# Gossypium hirsutum LOC107953894, Aminopeptidase

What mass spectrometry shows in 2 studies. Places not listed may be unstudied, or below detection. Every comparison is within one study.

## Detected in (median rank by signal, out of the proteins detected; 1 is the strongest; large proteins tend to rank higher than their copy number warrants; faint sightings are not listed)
pollen, binucleate microspore stage; rank 43 of 4500 (1 study)
mature pollen; rank 86 of 4400 (1 study)
anther; rank 78 of 3100 (1 study)
pollen, uninucleate microspore stage; rank 180 of 4400 (1 study)
pollen, tetrad stage; rank 220 of 4400 (1 study)
leaf; rank 440 of 3000 (1 study)
pollen; rank 450 of 810 (1 study)